# Mcl1 (Induced myeloid leukemia cell differentiation protein Mcl-1 homolog), Mus musculus

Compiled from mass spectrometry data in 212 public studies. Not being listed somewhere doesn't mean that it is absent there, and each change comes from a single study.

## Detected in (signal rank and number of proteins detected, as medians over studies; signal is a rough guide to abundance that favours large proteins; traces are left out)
  activated CD4+ T cells  rank 1000 of 4600 (2 studies, 840 to 1200)
  N9 microglia  rank 1300 of 6300 (1 study)
  Th17 cells  rank 1500 of 6000 (1 study)
  BV-2 cells  rank 1600 of 6000 (5 studies, 1400 to 3000)
  RAW264.7 cells (Mus musculus with Streptococcus suis)  rank 1200 of 2800 (1 study)
  KPK cells  rank 1300 of 3700 (1 study)
  immortalized bone marrow-derived macrophages  rank 1500 of 4400 (5 studies, 960 to 3300)
  KP-1 cells  rank 1500 of 3600 (1 study)
  immortalized macrophages  rank 1400 of 3400 (2 studies, 1000 to 1800)
  lung adenocarcinoma cells  rank 1900 of 5500 (1 study)
  RAW264.7 cells  rank 1800 of 5100 (4 studies, 940 to 2500)
  Hepa 1-6 cells  rank 2300 of 7800 (1 study)
  bone marrow-derived macrophages  rank 2100 of 5600 (10 studies, middle half 1800 to 2300)
  cultured microglia  rank 2400 of 7000 (1 study)
  J774A.1 cells  rank 2200 of 5900 (1 study)
  morula  rank 1900 of 4300 (2 studies, 1700 to 2200)
  Y1 cells  rank 1700 of 3400 (1 study)
  mast cells  rank 2400 of 6600 (1 study)
  pancreatic cancer cells  rank 2500 of 7100 (1 study)
  MEF cells  rank 2100 of 5100 (1 study)
  osteoclasts  rank 1800 of 3400 (1 study)
  blastocyst  rank 2200 of 5100 (2 studies, 2000 to 2300)
  MutuDC cells  rank 2500 of 6400 (1 study)
  embryonic fibroblasts  rank 2600 of 6500 (12 studies, middle half 2100 to 3700)
  spinal cord macrophages  rank 3100 of 8400 (1 study)
  naive CD4+ T cells  rank 2300 of 4200 (2 studies, 2200 to 2300)
  liver-recruited macrophages  rank 2400 of 4600 (1 study)
  Hoxb8-derived macrophages  rank 2500 of 5100 (2 studies, 2200 to 2800)
  embryonic stem cells  rank 2700 of 5700 (15 studies, middle half 2000 to 3000)
  iKras PDAC cells  rank 2600 of 5100 (1 study)
  NSC-34 cells  rank 2900 of 6300 (1 study)
  NIH-3T3 cells  rank 3000 of 6800 (3 studies, 2700 to 4200)
  cortical astrocytes  rank 3000 of 6500 (1 study)
  preosteoclasts  rank 2700 of 5600 (1 study)
  natural killer cells  rank 2500 of 4600 (2 studies, 2000 to 3000)
  T-cell blasts  rank 2400 of 4100 (1 study)
  CD8+ T cells  rank 3100 of 6900 (9 studies, middle half 2800 to 3700)
  diaphragm  rank 3000 of 6100 (1 study)
  alveolar macrophages  rank 2400 of 4000 (1 study)
  BMA3.1A7 cells  rank 2900 of 5500 (1 study)
  CD4+ T cells  rank 3300 of 7100 (6 studies, 2900 to 3900)
  lymph node T cells  rank 3300 of 7000 (1 study)
  bone marrow monocytes  rank 2500 of 4100 (1 study)
  MH22a cells  rank 3100 of 6300 (1 study)
  cortical neurons  rank 3700 of 8600 (1 study)
  skeletal muscle  rank 2500 of 3700 (2 studies, 2400 to 2500)
  CGR8 cells  rank 3100 of 6000 (1 study)
  heart  rank 2900 of 4900 (3 studies, 2800 to 4200)
  small cell lung cancer cells  rank 3100 of 5700 (1 study)
  activated B cells  rank 3700 of 7800 (2 studies, 2700 to 4700)
  IMG microglial cells  rank 3700 of 7700 (2 studies, 2800 to 4500)
  heart left ventricle  rank 2900 of 4700 (2 studies, 2800 to 2900)
  colon epithelium (Mus musculus with Citrobacter rodentium)  rank 3300 of 6300 (1 study)
  colon epithelial cells  rank 3200 of 5800 (4 studies, 2400 to 5100)
  fibroblasts  rank 3400 of 6400 (2 studies, 2900 to 3900)
  Neuro-2a cells  rank 3700 of 7200 (2 studies, 3200 to 4200)
  peritoneal exudate cells  rank 3000 of 4700 (1 study)
  activated splenocytes  rank 3100 of 5000 (1 study)
  gonadal white adipocytes  rank 3900 of 7600 (1 study)
  anterior presomitic mesoderm  rank 3900 of 7500 (1 study)
  hepatoma cells  rank 4200 of 8600 (1 study)
  Ba/F3 cells  rank 3400 of 5700 (1 study)
  spleen B cells  rank 3500 of 5900 (2 studies)
  marginal zone B cells  rank 3200 of 4900 (1 study)
  splenic marginal zone B cells  rank 3200 of 4900 (1 study)
  naive CD8+ T cells  rank 3200 of 4700 (2 studies, 2900 to 3400)
  peritoneal macrophages  rank 3800 of 6800 (1 study)
  brown adipose tissue  rank 3800 of 6600 (2 studies, 2800 to 4700)
  spinal cord neural stem cells  rank 3400 of 5400 (1 study)
  bone marrow inflammatory monocytes  rank 3800 of 6700 (1 study)
  somites  rank 4000 of 7500 (1 study)
  bEnd.3 cells  rank 3400 of 5300 (2 studies)
  cytotoxic T cells  rank 3800 of 6700 (4 studies, 3400 to 4300)
  blood myeloid cells  rank 3600 of 6000 (1 study)
  gastruloids  rank 3500 of 5500 (1 study)
  gonadal adipose tissue  rank 3800 of 6400 (1 study)
  E0771 cells  rank 3700 of 6000 (1 study)
  posterior presomitic mesoderm  rank 4100 of 7400 (1 study)
  kidney  rank 4400 of 8700 (2 studies, 2600 to 6200)
  T cells  rank 3700 of 6100 (1 study)
  hepatocytes  rank 4000 of 7100 (2 studies, 3200 to 4800)
  colon  rank 4300 of 8200 (4 studies, 2500 to 6300)
  mIMCD3 cells  rank 3600 of 5500 (1 study)
  visceral adipose tissue  rank 4500 of 8700 (1 study)
  small intestine epithelium  rank 3400 of 4900 (1 study)
  spleen  rank 4300 of 7800 (8 studies, middle half 3500 to 5200)
  right ventricle  rank 3500 of 5100 (1 study)
  Th2 cells  rank 4200 of 7200 (2 studies, 3600 to 4800)
  large intestine  rank 4300 of 7300 (1 study)
  subcutaneous adipose tissue  rank 4700 of 8700 (1 study)
  subcutaneous white adipose tissue  rank 4200 of 7100 (2 studies, 3700 to 4800)
  left atrium  rank 3700 of 5500 (1 study)
  embryo head  rank 4400 of 7400 (1 study)
  microglia  rank 4300 of 7000 (5 studies, 1700 to 5500)
  liver sinusoidal endothelial cells  rank 4200 of 6500 (1 study)
  MIN6 cells  rank 4700 of 8300 (1 study)
  lung  rank 4700 of 8000 (4 studies, 2500 to 5100)
  ovary  rank 4600 of 7900 (1 study)
  B cells  rank 4300 of 6800 (2 studies, 3900 to 4700)
  blood progenitor cells  rank 4800 of 8300 (1 study)
  liver  rank 4400 of 6600 (12 studies, middle half 3300 to 4800)
  epididymal white adipose tissue  rank 4400 of 6700 (2 studies, 4300 to 4600)
  podocytes  rank 4700 of 7400 (1 study)
  hematopoietic progenitor cells  rank 4500 of 6600 (1 study)
  spermatocytes  rank 4700 of 7000 (1 study)
  intestinal epithelial cells  rank 4800 of 7300 (1 study)
  ML-1 cells  rank 4700 of 7000 (1 study)
  spinal cord stem cell cultures  rank 5100 of 7700 (1 study)
  B16-F10 cells  rank 5000 of 7400 (1 study)
  glomeruli  rank 6200 of 9700 (1 study)

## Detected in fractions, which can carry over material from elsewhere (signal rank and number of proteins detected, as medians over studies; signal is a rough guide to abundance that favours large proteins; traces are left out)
  bone marrow, membranes  rank 1700 of 8500 (1 study)
  mesothelial cells, membranes  rank 1600 of 6000 (1 study)

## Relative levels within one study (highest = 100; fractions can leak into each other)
  morula 100, blastocyst 82, 8-cell embryo 63, 4-cell embryo 53, down to late 2-cell embryo 40
  cultured microglia 100, BV-2 cells 68, microglia 20
  fractions of neural stem cells: whole 100, nucleus 54, cytosol 49

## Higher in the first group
  primary B cells from mouse lymph nodes, activated in culture; LPS + IL-4 stimulation vs naive: 3.1x (n=3)
  primary B cells from mouse lymph nodes; activated vs naive: 1.9x (n=3)
  splenic CD23+ B cells from mice, purified and stimulated in vitro; TLR9 ligand added vs none, in Rock1 knockout B cells stimulated with anti-IgM and anti-CD40: 1.3x (n=4)
  blastocysts from C57BL/6J female x PWK/PhJ male mice, cultured in vitro from 8-cell embryos vs full-grown oocytes of C57BL/6J female mice; blastocyst vs full-grown oocyte: quantified only in Blastocyst (n=2)
  cytoplasmic fraction of bone marrow cells from INR leukemic mice co-cultured with bone marrow endothelial cells; Compound 27 Elovl1 inhibitor (5 days) vs vehicle: 2.3x (n=3)
  bone marrow-derived macrophages from mice; LPS (24 h) vs untreated, wild type: 1.9x (n=3)
  bone marrow-derived macrophages differentiated in vitro with M-CSF from C57BL/6J mice; LPS (10 ng/ml, 24 h) vs untreated: 1.5x (n=4)
  primary CD4+ T cells from mice transduced with an empty vector; CD3/CD28 activation for 24 h vs non-stimulated, empty vector: 1.6x (n=4)
  CD8+ T cells from wild-type mice; CD3/CD28 stimulation for 48 h vs not stimulated, Foxk1 knockout: 2x (n=4)
  mouse embryonic fibroblasts and early iPSC colonies during reprogramming with Yamanaka factors; CYLD-deficient vs wild-type, day 3 of reprogramming: 1.6x (n=3)
  immortalized mouse embryonic fibroblasts; Clpp knockout vs control, both with non-targeting siRNA: quantified only in CLPP KO (n=3)
  mouse embryonic stem cells (E14TG2a) differentiated towards epiblast-like cells; 24 h of epiblast-like cell induction vs untreated: 1.9x (n=4)
  mouse E14Tg2a embryonic stem cells; serum/LIF steady state vs 2iL ground state: 1.6x (n=3)
  mouse E14Tg2a embryonic stem cells; epiblast-like stem cells (72 h) vs 2iL ground state: 1.8x (n=3)
  mouse E14Tg2a embryonic stem cells; 2iL to serum/LIF for 1 day vs 2iL: 1.7x (n=3)
  mouse E14Tg2a embryonic stem cells; 2iL to serum/LIF for 3 days vs 2iL: 1.8x (n=3)
  mouse E14Tg2a embryonic stem cells; 2iL to serum/LIF for 7 days vs 2iL: 1.7x (n=3)
  epididymal visceral white adipose tissue of mice; 4 weeks high-fat diet then 4 weeks chow vs 8 weeks regular chow: 2x (n=5)
  kidney of C57BL/6J mice; 4 weeks vs 1 week of age: 1.9x (n=10)
  kidney of male mice; ischemia-reperfusion injury vs sham, both on control diet: 2.4x (n=3)
  kidney of male mice; ischemia-reperfusion injury vs sham, both on methionine-deprived diet: 1.7x (n=3)
  kidney of mice with hepatocyte-specific Uox deletion and control mice; liver-specific Uox knockout vs control: 1.6x (n=6)
  leukemia stem cell-enriched GFP+Kit+ bone marrow cells from mice transplanted with LSK cells transduced with an oncogene; AML1-ETO-driven vs MLL-AF9-driven leukemia: 2.5x (n=4)
  cytoplasmic fraction of livers from 3-month-old C57BL/6 mice; hepatocyte-specific Atg7 knockout vs control: 5.3x
  quiescent primary lung fibroblasts from mice, grown to confluence in culture; 32 °C vs 37 °C, both in 350 mOsm/l medium: 1.8x (n=2)
  mouse embryonic fibroblast (MEF) cells; osmotic stress (sucrose 450 mosm/L, 24 h) vs control medium, both mock transfected: 1.7x (n=5)
  mouse embryonic fibroblast (MEF) cells; osmotic stress (sucrose 450 mosm/L, 24 h) vs control medium, both Bpgm knockdown: 1.7x (n=5)
  naive CD4+ T cells purified from spleens of mice; 24 h activation with anti-CD3/CD28 vs resting, young mice: 4x (n=3)
  mouse NIH-3T3 fibroblasts; valinomycin vs vehicle: quantified only in Valinomycin (n=3)
  pancreas of mice; Navitoclax vs vehicle in cerulein-induced acute pancreatitis: 2.1x (n=6)
  mouse RAW264.7 macrophage cell line; IFN-γ and LPS (24 h) vs untreated: 2x (n=3, technical repeats)
  subcutaneous white adipose tissue of adult male C57BL/6 mice; high-fat diet in low responders vs control diet: 2.1x (n=5)
  testis of six-week-old male C57 mice; NHWD870 (4 mg/kg, 3 weeks) vs untreated: 1.4x (n=3)

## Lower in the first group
  primary B cells from mouse lymph nodes; MYCi361 vs untreated, both activated: 2.9x (n=3)
  B cells purified from lymph nodes of adult C57BL/6 mice; anti-CD40 + IL-4 (40 h) vs naive: 3.9x (n=3)
  B cells purified from lymph nodes of adult C57BL/6 mice; anti-IgM + anti-CD40 (40 h) vs naive: 1.6x (n=3)
  B cells purified from lymph nodes of adult C57BL/6 mice; anti-IgM + anti-CD40 + IL-4 (40 h) vs naive: 2.6x (n=3)
  B cells purified from lymph nodes of adult C57BL/6 mice; anti-IgM + IL-4 (40 h) vs naive: 3.4x (n=3)
  brain of C57BL/6J mice; 4 weeks vs 1 week of age: 2.9x (n=9)
  in vitro activated cytotoxic T lymphocytes from mouse, maintained in IL-2; cycloheximide vs none, during 4.5 h anti-CD3 restimulation, wild type: 5.4x (n=4)
  in vitro activated cytotoxic T lymphocytes from mouse, maintained in IL-2; cycloheximide vs none, during 4.5 h anti-CD3 restimulation, Usp30 knockout: 11x (n=4)
  mouse cytotoxic T lymphocytes (CD8+ effector T cells) expanded in culture; doxycycline (4.5 h) vs untreated, both restimulated with anti-CD3: 1.8x (n=4)
  mouse embryonic fibroblasts with wild-type eIF2α (S/S); 200 nM halofuginone (5 h) vs untreated, in eIF2α S/S cells: 1.4x (n=2)
  mouse embryonic fibroblasts with non-phosphorylatable eIF2α (S51A, A/A); 200 nM halofuginone (5 h) vs untreated, in eIF2α A/A cells: 1.7x (n=2)
  immortalized mouse embryonic fibroblasts; Lonp1 siRNA knockdown vs non-targeting siRNA, both in Clpp knockout cells: quantified only in CLPP KO (n=3)
  mouse embryonic fibroblasts; 1.5 mM IMT (48 h) vs untreated control: 2.2x (n=4)
  mouse embryonic stem cell-derived gastruloids; 72 h vs 0 h: 2.4x (n=3)
  mouse embryonic stem cell-derived gastruloids; 96 h vs 0 h: 2x (n=3)
  mouse embryonic stem cell-derived gastruloids; 120 h vs 0 h: 2.5x (n=3)
  NP-40 soluble fraction of left ventricles of 14-17 week old mice; Rbm20 P635L knock-in vs wild type: 1.6x (n=6)
  NP-40 soluble fraction of left ventricles of 14-17 week old mice; Rbm20 R636Q knock-in vs wild type: 1.8x (n=6)
  Hoxb8-immortalized myeloid progenitors from C57BL/6 mice differentiated into macrophages in culture; CCDC134 knockout vs control sgRen: 1.7x (n=4)
  cultured primary mouse mast cells; IgE and IL-33 vs untreated: 1.5x (n=4)
  Wnk1 fl/- MLL-AF9 mouse leukaemia cells grown in culture; WNK1 inhibitor Compound 12 (3 h) vs DMSO: 1.4x (n=4)
  cultured NG2-positive pericytes from mouse skin; siRNA knockdown vs negative control siRNA: 9x (n=3)
  sorted male germ cells from mouse testis; zygotene vs leptotene spermatocytes: 3.3x (n=3)

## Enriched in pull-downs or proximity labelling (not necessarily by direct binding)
  streptavidin pull-downs of biotinylated proteins from BV-2 mouse microglia expressing TurboID alone vs streptavidin pull-downs of biotinylated proteins from untransduced BV-2 mouse microglia; TurboID-expressing cells vs untransduced cells, both with biotin and PBS: quantified only in TurboID PBS (n=3)
  anti-FLAG immunoprecipitates of liver mitochondria from Mcl1-conditional mice; MCL-1-Flag anti-FLAG pull-down vs GFP control pull-down: 1600x (n=2)
  streptavidin pull-downs of TurboID-biotinylated proteins from mouse N2a neuroblastoma cells stably expressing TurboID, labelled with 50 µM biotin for 30 min; BIN1 isoform 1-TurboID vs cytosolic TurboID proximity labeling: 2.1x (n=3)

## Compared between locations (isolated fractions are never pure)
  Mus musculus membranes; lung vs liver: 13x lower (n=3)
  mouse neural stem cells; nucleus vs whole cell input: 1.7x lower (n=4)

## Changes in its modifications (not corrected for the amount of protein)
  S140 phosphorylation (P97287): mouse Ba/F3 pro-B cells expressing JAK2; ruxolitinib and EPO vs EPO alone, wild-type JAK2: 2.4x higher (n=4)
  S73 phosphorylation (P97287): ULK1/ULK2 double knockout mouse embryonic fibroblasts; human ULK1 re-expression vs vector control, both starved in HBSS: 19x higher (n=5)
  T144 phosphorylation (P97287): mouse Ba/F3 pro-B cells expressing JAK2; JAK2 V617F vs wild-type JAK2, both untreated: 3.9x higher (n=4)
  T144 phosphorylation (P97287): Erk1-knockout, Erk2-null mouse embryonic stem cells expressing analogue-sensitive Erk2 Q103A and inducible cRAF-ErT2; 4OHT induction of cRAF-ErT2 (2 h) vs non-induced, both with DMSO: 1.8x higher (n=3)
  T144 phosphorylation (P97287): mouse NMuMG mammary epithelial cells stably expressing the indicated construct; Fgfr2 lacking exon 18 overexpression vs GFP: quantified only in GFP control (n=4)